PE P-35:0

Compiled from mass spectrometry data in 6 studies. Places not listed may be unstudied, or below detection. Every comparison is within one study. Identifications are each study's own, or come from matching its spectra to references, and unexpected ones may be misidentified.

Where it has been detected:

• GSC 8-11 cells (Homo sapiens); 1 study
• 22Rv1 cells (Homo sapiens); 1 study
• frontal cortex (Homo sapiens); 1 study
• blood serum (Mus musculus); 1 study
• feces (Mus musculus); 1 study
• CD8+ T cells (Mus musculus); 1 study
• supraspinatus muscle (Rattus norvegicus); 1 study

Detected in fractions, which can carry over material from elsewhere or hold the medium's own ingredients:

• frontal cortex, extracellular vesicles (Homo sapiens); 1 study

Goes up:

• feces of female C57BL/6J mice bearing subcutaneous tumors; high-cellulose purified diet vs low-fiber purified diet, both with anti-PD-1: 5.9× (n=6)
• feces of female C57BL/6J mice bearing subcutaneous tumors; high-cellulose purified diet with 1.9% inulin vs low-fiber purified diet, both with anti-PD-1: 2.5× (n=6)

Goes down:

• activated splenic naive CD8+ T cells from male C57BL/6J mice, cultured with anti-CD3, anti-CD28 and IL-2 for 24 h; G6pd knockout vs G6pd control: 4.6× (n=3)
• left supraspinatus muscle of rats; 30 days after rotator cuff tear vs before tear: 2.1× (n=5)